Title: Gstm5 (Glutathione S-transferase Mu 5), Mus musculus (entries 1 to 182 of 365)

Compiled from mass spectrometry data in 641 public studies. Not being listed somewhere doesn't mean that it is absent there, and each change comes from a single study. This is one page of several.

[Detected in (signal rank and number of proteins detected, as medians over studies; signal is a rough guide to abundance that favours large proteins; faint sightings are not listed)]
* testis — rank 38 of 4800 (10 studies, middle half 33 to 250)
* germinal vesicle oocytes — rank 66 of 3800 (2 studies, 63 to 68)
* metaphase II oocytes — rank 52 of 1600 (1 study)
* oocytes and preimplantation embryos — rank 84 of 2600 (1 study)
* late 2-cell embryo — rank 120 of 5200 (2 studies)
* 2-cell embryo — rank 77 of 1800 (2 studies, 57 to 97)
* late 1-cell embryo — rank 130 of 5200 (2 studies, 120 to 140)
* frontal cortex — rank 120 of 4200 (3 studies, 97 to 1500)
* round spermatids — rank 150 of 6100 (2 studies, 90 to 220)
* midbrain — rank 140 of 5100 (1 study)
* MII oocytes — rank 130 of 3800 (4 studies, 98 to 170)
* 1-cell embryo — rank 100 of 2000 (2 studies, 58 to 140)
* lens fiber cells — rank 110 of 2300 (1 study)
* 8-cell embryo — rank 100 of 1900 (4 studies, 63 to 120)
* nucleus pulposus — rank 160 of 4300 (1 study)
* morula — rank 120 of 2400 (4 studies, 69 to 140)
* oocytes — rank 110 of 2000 (9 studies, middle half 79 to 260)
* 4-cell embryo — rank 110 of 1700 (4 studies, 61 to 120)
* olfactory bulb — rank 190 of 4800 (2 studies, 78 to 300)
* Paneth cells — rank 230 of 4600 (1 study)
* Paneth cells (Mus musculus with Salmonella enterica) — rank 240 of 4600 (1 study)
* inhibitory forebrain neurons — rank 250 of 3800 (1 study)
* cortical GFP-negative cells — rank 290 of 3900 (2 studies, 230 to 340)
* brainstem — rank 330 of 5000 (2 studies, 180 to 490)
* hippocampus — rank 300 of 4100 (48 studies, middle half 260 to 380)
* blastocyst — rank 280 of 3100 (4 studies, 110 to 810)
* sperm — rank 330 of 4200 (3 studies, 91 to 760)
* cortex — rank 260 of 2500 (5 studies, 160 to 410)
* corpus callosum — rank 370 of 5100 (2 studies, 320 to 430)
* medial prefrontal cortex — rank 260 of 2400 (1 study)
* cerebral cortex — rank 370 of 4400 (16 studies, middle half 290 to 870)
* thalamus — rank 410 of 5200 (2 studies, 300 to 530)
* bone marrow — rank 470 of 6200 (3 studies, 140 to 1000)
* hippocampal neurons — rank 530 of 7300 (2 studies, 380 to 670)
* dentate gyrus granule cell layer — rank 400 of 3700 (1 study)
* hippocampal slice culture — rank 280 of 1800 (1 study)
* ventral tegmental area — rank 380 of 3200 (1 study)
* medial forebrain bundle — rank 260 of 1500 (1 study)
* caudate putamen — rank 260 of 1500 (1 study)
* reticulocytes — rank 310 of 2000 (1 study)
* hypothalamus — rank 430 of 3900 (9 studies, middle half 260 to 530)
* brain — rank 460 of 4400 (46 studies, middle half 300 to 670)
* ventral mesencephalon — rank 270 of 1500 (1 study)
* striatum — rank 490 of 4700 (11 studies, middle half 240 to 700)
* peripheral nerve — rank 390 of 2900 (1 study)
* gonadal adipose tissue — rank 600 of 6400 (1 study)
* neuroblastoma tumor — rank 680 of 8200 (2 studies, 370 to 980)
* forebrain — rank 510 of 4700 (2 studies, 200 to 820)
* spinal cord neural stem cells — rank 560 of 5400 (1 study)
* large intestine — rank 660 of 7300 (1 study)
* extensor digitorum longus muscle — rank 460 of 3400 (2 studies, 430 to 480)
* rectus femoris muscle — rank 410 of 2700 (1 study)
* neural retina — rank 630 of 6200 (2 studies, 590 to 670)
* right atrium — rank 600 of 5500 (2 studies, 360 to 840)
* suprachiasmatic nucleus — rank 310 of 1500 (1 study)
* prefrontal cortex — rank 610 of 5600 (4 studies, 490 to 910)
* quadriceps muscle — rank 460 of 3100 (3 studies, 130 to 620)
* sciatic nerve — rank 610 of 5500 (6 studies, 290 to 1600)
* spinal cord — rank 470 of 3300 (6 studies, 250 to 1300)
* kidney — rank 580 of 4800 (28 studies, middle half 450 to 740)
* ear dermis — rank 380 of 2000 (1 study)
* cortical cultures — rank 550 of 4200 (1 study)
* pancreatic epithelial cells — rank 620 of 5400 (1 study)
* neocortex — rank 620 of 5100 (1 study)
* visceral adipose tissue — rank 690 of 6300 (2 studies, 57 to 1300)
* forebrain excitatory neurons — rank 600 of 4700 (1 study)
* cortical cultures (Mus musculus with Human alphaherpesvirus 1) — rank 580 of 4100 (1 study)
* soleus muscle — rank 540 of 3500 (8 studies, middle half 480 to 570)
* cortico-hippocampal neurons — rank 560 of 3800 (1 study)
* thoracic aorta — rank 810 of 7900 (1 study)
* left atrium — rank 670 of 5300 (2 studies, 400 to 940)
* nucleus accumbens — rank 390 of 1700 (4 studies, 230 to 560)
* muscle — rank 560 of 3500 (2 studies, 540 to 580)
* gastrocnemius muscle — rank 510 of 2700 (7 studies, 110 to 960)
* diaphragm — rank 760 of 6100 (1 study)
* cortical astrocytes — rank 610 of 3900 (2 studies, 460 to 760)
* stomach — rank 860 of 7700 (3 studies, 560 to 1100)
* hippocampal CA pyramidal cell layer — rank 610 of 3800 (1 study)
* somites — rank 870 of 7500 (1 study)
* anterior presomitic mesoderm — rank 900 of 7500 (1 study)
* colon (Mus musculus with Citrobacter rodentium) — rank 740 of 4700 (1 study)
* skeletal muscle — rank 620 of 3300 (15 studies, middle half 430 to 890)
* right ventricle — rank 760 of 4900 (3 studies, 590 to 1300)
* dorsal root ganglion — rank 960 of 7900 (3 studies, 870 to 990)
* preCFU-E bone marrow progenitors — rank 740 of 4400 (1 study)
* kidney tubules — rank 870 of 6100 (2 studies, 770 to 980)
* ovary — rank 950 of 6900 (2 studies, 650 to 1200)
* spermatogonia — rank 880 of 5900 (2 studies, 710 to 1100)
* retina — rank 640 of 3000 (14 studies, middle half 400 to 780)
* astrocytes — rank 970 of 6800 (2 studies, 110 to 1800)
* plantaris muscle — rank 200 of 300 (1 study)
* motor cortex — rank 540 of 2100 (1 study)
* posterior presomitic mesoderm — rank 1000 of 7400 (1 study)
* flexor digitorum brevis muscle — rank 480 of 1700 (1 study)
* blood plasma — rank 590 of 2400 (1 study)
* embryo head — rank 1000 of 7400 (1 study)
* full-grown oocytes — rank 680 of 3200 (2 studies, 210 to 1100)
* paw skin — rank 1000 of 6900 (2 studies, 920 to 1100)
* spermatocytes — rank 1000 of 7000 (1 study)
* calvarial osteoblasts — rank 850 of 4800 (1 study)
* pancreas — rank 1000 of 7000 (3 studies, 130 to 1500)
* tail tendon — rank 610 of 2300 (1 study)
* triceps brachii muscle — rank 560 of 2000 (1 study)
* adipose tissue — rank 1000 of 6500 (1 study)
* pancreatic cancer cells — rank 1100 of 7100 (1 study)
* cardiomyocytes — rank 800 of 3900 (2 studies, 740 to 860)
* kidney (Mus musculus with Mouse kidney parvovirus) — rank 590 of 2100 (1 study)
* neural stem cells — rank 820 of 4000 (3 studies, 410 to 1600)
* preMegE bone marrow progenitors — rank 840 of 4200 (1 study)
* cerebellum — rank 780 of 3600 (11 studies, middle half 530 to 870)
* left ventricle — rank 920 of 4800 (5 studies, 700 to 1600)
* subcutaneous white adipose tissue — rank 1000 of 6100 (3 studies, 780 to 1200)
* embryo — rank 980 of 5400 (2 studies, 92 to 1900)
* urine — rank 600 of 2000 (1 study)
* tibialis anterior muscle — rank 610 of 2000 (3 studies, 550 to 690)
* podocytes — rank 1200 of 7400 (1 study)
* primary neurons — rank 980 of 5000 (2 studies, 550 to 1400)
* circle of Willis — rank 870 of 4000 (1 study)
* seminal vesicle — rank 330 of 560 (1 study)
* granulosa cells — rank 800 of 3200 (1 study)
* aorta — rank 850 of 3600 (5 studies, 760 to 1300)
* aortic root — rank 700 of 2400 (1 study)
* microglia — rank 1100 of 6000 (9 studies, middle half 1100 to 1500)
* pancreatic islets — rank 1100 of 5900 (5 studies, 870 to 1700)
* back skin dermis — rank 640 of 1900 (1 study)
* kidney cortex — rank 610 of 1700 (1 study)
* head — rank 1200 of 5800 (1 study)
* cultured hippocampal neurons — rank 1000 of 4400 (1 study)
* heart — rank 980 of 3800 (30 studies, middle half 800 to 1200)
* distal colon — rank 1300 of 6000 (1 study)
* B16 cells — rank 1200 of 5600 (1 study)
* reprogrammed hepatocytes — rank 1000 of 3800 (1 study)
* submandibular gland — rank 1000 of 3900 (1 study)
* retinal progenitor cells — rank 1100 of 4700 (1 study)
* subcutaneous adipose tissue — rank 1300 of 6200 (2 studies, 61 to 2600)
* brain endothelial cells — rank 1100 of 4300 (5 studies, 740 to 1700)
* brown adipose tissue — rank 1100 of 3800 (12 studies, middle half 880 to 1200)
* saliva — rank 910 of 2700 (1 study)
* colon — rank 1100 of 3700 (10 studies, middle half 920 to 1200)
* heart infarct border zone — rank 950 of 2900 (1 study)
* hippocampal graft (Homo sapiens with Mus musculus) — rank 1500 of 7600 (1 study)
* prostate — rank 990 of 3100 (2 studies, 920 to 1000)
* spinal cord stem cell cultures — rank 1300 of 4900 (1 study)
* glomerulus — rank 1200 of 4200 (3 studies, 470 to 1200)
* forepaw — rank 1100 of 3500 (1 study)
* cultured microglia — rank 1500 of 7000 (1 study)
* proximal colon — rank 1400 of 5900 (1 study)
* intestine — rank 1600 of 7600 (3 studies, 550 to 2100)
* pancreatic cancer organoids — rank 1300 of 5100 (1 study)
* muscle-tendon junction — rank 1100 of 3400 (1 study)
* cecum — rank 1200 of 4200 (1 study)
* embryonic cerebral cortex — rank 1500 of 6200 (2 studies, 1200 to 1800)
* spleen — rank 1600 of 7500 (9 studies, middle half 670 to 1900)
* epididymal white adipose tissue — rank 1300 of 4800 (5 studies, 260 to 1600)
* gonadal white adipose tissue — rank 610 of 1000 (1 study)
* heart left ventricle — rank 1000 of 2900 (7 studies, 870 to 2700)
* back skin — rank 1200 of 3600 (1 study)
* lung fibroblasts — rank 1600 of 7100 (1 study)
* muscle stem cells — rank 1500 of 5900 (2 studies, 980 to 2000)
* primary myoblasts — rank 1600 of 6000 (1 study)
* pericytes — rank 1400 of 5000 (1 study)
* skin — rank 1100 of 2700 (3 studies, 880 to 1400)
* small intestine — rank 1700 of 6900 (1 study)
* MIN6 cells — rank 1600 of 5600 (2 studies, 1400 to 1700)
* cerebrospinal fluid — rank 920 of 1900 (3 studies, 180 to 1200)
* lung — rank 1700 of 6300 (15 studies, middle half 1200 to 2100)
* C2C12 myotubes — rank 1300 of 3700 (4 studies, 990 to 3900)
* cortical neurons — rank 1500 of 5200 (8 studies, middle half 1300 to 1900)
* NSC-34 cells — rank 1700 of 6300 (1 study)
* aortic arch — rank 960 of 1900 (2 studies, 770 to 1100)
* NIH-3T3 cells — rank 1500 of 4600 (8 studies, middle half 1400 to 2000)
* tendon — rank 1200 of 3000 (2 studies, 950 to 1500)
* spinal cord macrophages — rank 2100 of 8400 (1 study)
* cardiac outflow tract — rank 1800 of 6200 (1 study)
* sublingual gland — rank 1400 of 3900 (1 study)
* BV-2 cells — rank 2100 of 8100 (1 study)
* intestinal organoids — rank 1700 of 5300 (2 studies, 1200 to 2300)
* neural progenitor cells — rank 1600 of 4600 (2 studies, 550 to 2700)
* superior mesenteric artery — rank 1200 of 2400 (1 study)
* iKras PDAC cells — rank 1700 of 5100 (1 study)
* dentate gyrus — rank 1500 of 3800 (2 studies, 1100 to 1900)
* calvaria — rank 1700 of 4600 (1 study)